Title: MPDU1 Mannose-P-dolichol utilization defect 1 protein, Homo sapiens (entries 1 to 216 of 650)

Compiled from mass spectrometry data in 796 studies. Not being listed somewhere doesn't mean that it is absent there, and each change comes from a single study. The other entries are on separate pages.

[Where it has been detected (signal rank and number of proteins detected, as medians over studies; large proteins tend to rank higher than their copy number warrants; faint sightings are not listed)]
• CD4+ CAR-T cells [no. 360 of 5100 (1 study)]
• MUTZ-3 cells [no. 330 of 4200 (1 study)]
• CD8+ CAR-T cells [no. 450 of 6400 (1 study)]
• A375R cells [no. 480 of 5600 (1 study)]
• glioma stem cells [no. 600 of 8500 (2 studies, 400 to 810)]
• microglia [no. 620 of 7200 (1 study)]
• colorectal cancer organoids [no. 600 of 6400 (1 study)]
• BEAS-2B cells [no. 570 of 5100 (2 studies, 500 to 650)]
• infected red blood cells (Plasmodium falciparum with Homo sapiens) [no. 390 of 1900 (1 study)]
• patient-derived tumoroids [no. 740 of 6600 (1 study)]
• OV231 cells [no. 780 of 7200 (1 study)]
• peripheral blood mononuclear cells [no. 730 of 5900 (2 studies, 600 to 860)]
• AC16 cells [no. 770 of 6500 (2 studies, 500 to 1000)]
• iPSC-derived endothelial cells [no. 790 of 6700 (1 study)]
• LGG275 astrocytoma cells [no. 730 of 5300 (1 study)]
• PSN1 cells [no. 960 of 8900 (1 study)]
• double-positive cells [no. 780 of 5800 (1 study)]
• cardiac endothelial cells [no. 950 of 8400 (1 study)]
• iPSC-derived midbrain progenitor cells [no. 860 of 6700 (1 study)]
• CD4+ T cells [no. 930 of 7700 (2 studies, 470 to 1400)]
• sperm [no. 620 of 3300 (6 studies, 320 to 1600)]
• aortic endothelial cells [no. 1000 of 8600 (1 study)]
• brain endothelial cells [no. 1000 of 8500 (1 study)]
• amniotic fluid cells [no. 570 of 2700 (1 study)]
• blood outgrowth endothelial cells [no. 1000 of 8300 (1 study)]
• temporal artery [no. 710 of 4200 (1 study)]
• primary hepatocytes [no. 780 of 4900 (3 studies, 470 to 820)]
• endothelial colony forming cells [no. 1000 of 8300 (1 study)]
• telencephalic organoids [no. 860 of 5900 (1 study)]
• jejunal enterocytes [no. 880 of 6200 (1 study)]
• kidney endothelial cells [no. 1100 of 8500 (1 study)]
• lung endothelial cells [no. 1100 of 8500 (1 study)]
• liver endothelial cells [no. 1100 of 8400 (1 study)]
• neurons [no. 890 of 5800 (1 study)]
• HMC3 cells [no. 1100 of 8100 (2 studies, 700 to 1400)]
• DU145 cells [no. 970 of 6200 (2 studies, 800 to 1100)]
• brain organoids (Homo sapiens with Oropouche virus) [no. 900 of 5200 (1 study)]
• HepG2 cells [no. 1100 of 7000 (14 studies, middle half 950 to 1600)]
• HaCaT cells [no. 970 of 5800 (2 studies, 780 to 1200)]
• Huh7 cells (Homo sapiens with Poliovirus) [no. 540 of 1800 (1 study)]
• AMO-1 cells [no. 970 of 5300 (1 study)]
• hepatocyte-like cells [no. 770 of 3300 (1 study)]
• HEK293 Flp-In cells [no. 1200 of 8400 (1 study)]
• gingival epithelial cells [no. 460 of 1100 (1 study)]
• skin organoid epidermis [no. 1100 of 7100 (1 study)]
• macrophages [no. 850 of 3600 (2 studies, 730 to 970)]
• sputum [no. 720 of 2600 (1 study)]
• jejunal mucosa [no. 1100 of 6400 (1 study)]
• iPSC-derived macrophages [no. 1000 of 5300 (3 studies, 920 to 1900)]
• intestinal organoid monolayers (Homo sapiens with microbial community) [no. 1200 of 6300 (1 study)]
• MDA-MB-415 cells [no. 930 of 4000 (1 study)]
• iPSC-derived dopaminergic neurons [no. 1400 of 8800 (1 study)]
• placenta barrier model [no. 1200 of 7000 (1 study)]
• LX-2 cells [no. 1300 of 7300 (2 studies, 710 to 1800)]
• diffuse intrinsic pontine glioma cells [no. 870 of 3300 (1 study)]
• SW480 cells [no. 1400 of 8200 (4 studies, 1100 to 3700)]
• gingival fibroblasts (Homo sapiens with Human alphaherpesvirus 1) [no. 1100 of 5200 (1 study)]
• duodenum [no. 530 of 1200 (1 study)]
• HCC1937 cells [no. 990 of 4100 (1 study)]
• TT cells [no. 1400 of 8100 (1 study)]
• 143B cells [no. 1000 of 4500 (1 study)]
• cardiac microtissue [no. 900 of 3300 (1 study)]
• induced pluripotent stem cells [no. 1400 of 7700 (12 studies, middle half 1100 to 1800)]
• cultured adipocytes [no. 1200 of 6000 (1 study)]
• jejunal enteroids [no. 1300 of 6700 (1 study)]
• skin-derived mast cells [no. 1000 of 4100 (1 study)]
• HUVEC [no. 1300 of 6300 (6 studies, 700 to 2600)]
• IMR-90 cells [no. 1400 of 7500 (1 study)]
• fibroblasts [no. 1100 of 4700 (4 studies, 880 to 2300)]
• NCI-H292 cells [no. 1300 of 6000 (1 study)]
• lung tumor [no. 1400 of 6600 (3 studies, 1200 to 2800)]
• MEG-01 cells [no. 1400 of 7300 (2 studies, 1100 to 1800)]
• Huh7 cells (Homo sapiens with Zika virus) [no. 720 of 1800 (1 study)]
• Huh7 cells (Homo sapiens with Dengue virus) [no. 720 of 1800 (1 study)]
• T47D cells [no. 1000 of 3800 (5 studies, 670 to 2800)]
• iPSC-derived neurons [no. 1400 of 6900 (5 studies, 850 to 2400)]
• iPSC-derived cardiomyocytes [no. 1400 of 6300 (4 studies, 940 to 1800)]
• neural progenitor cells [no. 1400 of 6500 (4 studies, 690 to 1900)]
• occipital artery [no. 1100 of 4200 (1 study)]
• germinal vesicle oocytes [no. 1400 of 6000 (1 study)]
• A431 cells [no. 1600 of 7900 (3 studies, 1600 to 4100)]
• BT-474 cells [no. 1500 of 7700 (2 studies, 1000 to 2100)]
• thoracic aorta [no. 1500 of 6800 (1 study)]
• monocyte-derived macrophages [no. 1300 of 5700 (6 studies, 320 to 2700)]
• cholangiocytes [no. 1500 of 7500 (1 study)]
• AGS cells [no. 1300 of 5300 (3 studies, 980 to 1300)]
• T24 cells [no. 1400 of 6400 (2 studies, 1200 to 1600)]
• MV4-11 cells [no. 1400 of 6300 (6 studies, 350 to 3700)]
• myotubes [no. 1100 of 3700 (2 studies, 470 to 1700)]
• OVCAR-3 cells [no. 1700 of 8700 (2 studies)]
• T-REx-293 cells [no. 1500 of 7100 (2 studies, 820 to 2300)]
• 2-cell embryo [no. 1400 of 6100 (1 study)]
• hepatocytes [no. 1100 of 3800 (6 studies, 620 to 1600)]
• hepatic progenitor cells [no. 1100 of 3400 (1 study)]
• differentiated neural progenitor cells [no. 1400 of 5900 (1 study)]
• NCI-H1975 cells [no. 1600 of 7900 (1 study)]
• A375 cells [no. 1400 of 5600 (14 studies, middle half 910 to 2100)]
• DLD-1 cells [no. 1600 of 7800 (4 studies, 1000 to 2900)]
• CuFi-5 cells [no. 1100 of 3700 (1 study)]
• peripheral blood leukemia cells [no. 1400 of 5600 (3 studies, 1400 to 1500)]
• coronary artery endothelial cells [no. 1300 of 4800 (1 study)]
• SK-MEL-147 cells [no. 1700 of 8000 (1 study)]
• Huh7 cells [no. 1600 of 7300 (8 studies, middle half 1100 to 3400)]
• kidney tubules [no. 1300 of 5000 (1 study)]
• mature monocyte-derived dendritic cells [no. 1200 of 3800 (1 study)]
• anterior lens capsule [no. 1400 of 5500 (1 study)]
• liver [no. 1300 of 4800 (17 studies, middle half 820 to 1800)]
• adrenal gland [no. 1500 of 6300 (3 studies, 1400 to 2000)]
• frontal lobe [no. 1100 of 3000 (1 study)]
• trophectoderm-like cells [no. 1800 of 8600 (1 study)]
• SK-N-BE(2) cells [no. 1600 of 6600 (2 studies, 670 to 2500)]
• BJ fibroblasts [no. 980 of 2500 (1 study)]
• OVCAR-8 cells [no. 1300 of 4100 (2 studies, 1000 to 1500)]
• iPSC-derived astrocytes [no. 1600 of 6800 (4 studies, 730 to 1900)]
• pluripotent stem cells [no. 1500 of 5600 (1 study)]
• K562 cells [no. 1700 of 7000 (12 studies, middle half 1200 to 2200)]
• RPE1 cells [no. 1400 of 5100 (2 studies, 890 to 2000)]
• induced neurons [no. 1500 of 5400 (4 studies, 1100 to 5700)]
• RD cells [no. 1800 of 7700 (2 studies, 1400 to 2100)]
• adrenal medulla [no. 1000 of 2400 (1 study)]
• HSMM-C3 cells [no. 1300 of 4100 (1 study)]
• NCI-H2030 cells [no. 1700 of 6500 (2 studies, 1100 to 2200)]
• SH-SY5Y cells [no. 1800 of 7500 (11 studies, middle half 1100 to 2000)]
• intermediate monocytes [no. 1300 of 4100 (1 study)]
• dermal fibroblasts [no. 1600 of 5800 (6 studies, 770 to 3200)]
• monocyte-derived mature dendritic cells (Homo sapiens with Human alphaherpesvirus 1) [no. 1300 of 3900 (1 study)]
• dentate gyrus [no. 1500 of 4900 (1 study)]
• adipocytes [no. 1300 of 3700 (2 studies, 620 to 1900)]
• H441 cells [no. 1800 of 7600 (3 studies, 1700 to 4200)]
• liver sinusoidal endothelial cells [no. 1700 of 6800 (1 study)]
• HT-1080 cells [no. 1500 of 5000 (5 studies, 640 to 2500)]
• MCF10A cells [no. 1700 of 6300 (7 studies, 1200 to 3800)]
• hepatic stellate cells [no. 1700 of 6400 (1 study)]
• lung adenocarcinoma cells [no. 1800 of 7100 (2 studies)]
• KM12 cells [no. 1800 of 6700 (1 study)]
• MIA PaCa-2 cells [no. 1600 of 5600 (8 studies, middle half 1400 to 3000)]
• SaOS-2 cells [no. 1800 of 7000 (1 study)]
• MM.1S cells [no. 1700 of 6100 (4 studies, 430 to 4100)]
• QH cells [no. 1300 of 3500 (1 study)]
• intestine [no. 1100 of 2600 (1 study)]
• MFM223 and MDA-MB-231 cells [no. 1800 of 6900 (1 study)]
• Caco-2 cells [no. 1400 of 4200 (3 studies, 1400 to 2800)]
• monocyte-derived mature dendritic cells [no. 1400 of 3900 (1 study)]
• NCI-H660 cells [no. 2100 of 9500 (1 study)]
• DKFZ-BT66 cells [no. 1700 of 5700 (1 study)]
• A2780 cells [no. 1900 of 7300 (3 studies, 940 to 2500)]
• peripheral blood AML blasts [no. 1600 of 5500 (1 study)]
• HEK293 cells [no. 1700 of 6100 (35 studies, middle half 1400 to 2700)]
• LNCaP cells [no. 1700 of 6300 (5 studies, 830 to 3200)]
• H460 cells [no. 1200 of 3000 (1 study)]
• mature monocyte-derived dendritic cells (Homo sapiens with human herpesvirus 1) [no. 1400 of 3800 (1 study)]
• OV81.2 cells [no. 1900 of 7200 (1 study)]
• MKL-1 cells (Homo sapiens with Merkel cell polyomavirus) [no. 1400 of 3900 (1 study)]
• THP-1 macrophages [no. 1700 of 5500 (4 studies, 1200 to 2500)]
• chronic lymphocytic leukemia cells [no. 1300 of 3400 (2 studies, 720 to 1900)]
• HFF-1 cells (Homo sapiens with Human betaherpesvirus 5) [no. 1600 of 5100 (1 study)]
• LS174T cells [no. 1800 of 6000 (1 study)]
• HT-29 cells [no. 2100 of 8300 (4 studies, 680 to 3300)]
• monocyte-derived mature dendritic cells (Homo sapiens with Human alphaherpesvirus 2) [no. 1400 of 3900 (1 study)]
• PNT1A cells [no. 1700 of 5300 (1 study)]
• mature monocyte-derived dendritic cells (Homo sapiens with human herpesvirus 2) [no. 1400 of 3800 (1 study)]
• A673 cells [no. 1800 of 5900 (2 studies)]
• differentiated SH-SY5Y cells [no. 840 of 1300 (1 study)]
• MelJuSo cells [no. 1600 of 5000 (2 studies, 1100 to 2100)]
• leukemic stem/progenitor cells [no. 2000 of 7800 (1 study)]
• skeletal muscle myotubes [no. 1400 of 3600 (1 study)]
• Ishikawa cells [no. 1500 of 3900 (1 study)]
• OCI-AML3 cells [no. 1600 of 4300 (3 studies, 1500 to 4100)]
• 1411H cells [no. 1100 of 2100 (1 study)]
• iPSC-derived midbrain dopaminergic neurons [no. 1900 of 6800 (2 studies, 1400 to 2500)]
• CD8+ T cell clones [no. 1300 of 2800 (1 study)]
• podocytes [no. 1200 of 2400 (1 study)]
• Panc-1 cells [no. 2000 of 6800 (4 studies, 1300 to 3200)]
• A549 cells (Homo sapiens with Influenza B virus) [no. 1800 of 5300 (1 study)]
• HAP1 cells [no. 2000 of 7100 (8 studies, middle half 1400 to 2500)]
• BE(2)-C cells [no. 2100 of 7400 (1 study)]
• KURAMOCHI cells [no. 1700 of 5100 (1 study)]
• EGI-1 cells [no. 1800 of 5800 (1 study)]
• A549 cells (Homo sapiens with Simian adenovirus Y25 with Severe acute respiratory syndrome coronavirus 2) [no. 1900 of 6400 (1 study)]
• melanoma [no. 1700 of 4800 (1 study)]
• BLM cells [no. 2100 of 7700 (1 study)]
• iPSC-derived microglia [no. 2000 of 6500 (3 studies, 470 to 2800)]
• HFF-1 cells [no. 1800 of 5400 (3 studies, 950 to 2600)]
• SK-MEL-28 cells [no. 1400 of 3100 (1 study)]
• imBMEP-A cells [no. 1500 of 3500 (1 study)]
• HMEC-1 cells [no. 1400 of 3300 (1 study)]
• granulosa cells [no. 1700 of 4600 (3 studies, 1400 to 2600)]
• RERF-LC-KJ cells [no. 1400 of 3300 (1 study)]
• cytotrophoblast progenitor cells [no. 1300 of 2900 (1 study)]
• bone marrow mesenchymal stromal cells [no. 1700 of 4800 (2 studies, 1200 to 2300)]
• intestinal epithelial cell monolayers [no. 1900 of 5500 (1 study)]
• H1299 cells [no. 2100 of 7300 (3 studies, 1200 to 2900)]
• blood neutrophils [no. 1600 of 4000 (6 studies, 820 to 2200)]
• H1944 cells [no. 1300 of 2700 (1 study)]
• A549 cells [no. 2000 of 6300 (18 studies, middle half 1600 to 3400)]
• PC-3 cells [no. 1900 of 5800 (10 studies, middle half 1700 to 2800)]
• IMR-32 cells [no. 1400 of 3200 (1 study)]
• visceral adipose tissue [no. 1200 of 2300 (1 study)]
• LPS141 cells [no. 2300 of 8200 (1 study)]
• MCF-7 cells [no. 1700 of 4600 (19 studies, middle half 1200 to 2300)]
• glioblastoma stem cells [no. 1400 of 2900 (2 studies, 830 to 1900)]
• monocytes [no. 1400 of 2800 (1 study)]
• COR-L24 cells [no. 2400 of 8500 (1 study)]
• monocytes (Homo sapiens with Zika virus) [no. 1400 of 2800 (1 study)]
• KGN cells [no. 1700 of 4600 (2 studies, 940 to 2500)]
• HepAD38 cells [no. 1700 of 4400 (1 study)]
• HepaRG cells [no. 1200 of 2200 (3 studies, 1100 to 1300)]
• blood platelets [no. 1100 of 1900 (3 studies, 880 to 2100)]
• DKFZ-BT40 cells [no. 2000 of 5600 (1 study)]
• SW620 cells [no. 2200 of 7200 (2 studies, 830 to 3600)]
• ReN-derived astrocytes [no. 1300 of 2300 (1 study)]
• kidney organoids [no. 1600 of 3800 (2 studies, 960 to 2300)]
• epithelial cells [no. 1400 of 2900 (1 study)]
• metastatic pancreatic ductal adenocarcinoma tumor [no. 2200 of 7000 (1 study)]
• skin fibroblasts [no. 1800 of 4400 (7 studies, 680 to 2300)]
• iPSC-derived podocytes [no. 1600 of 3400 (1 study)]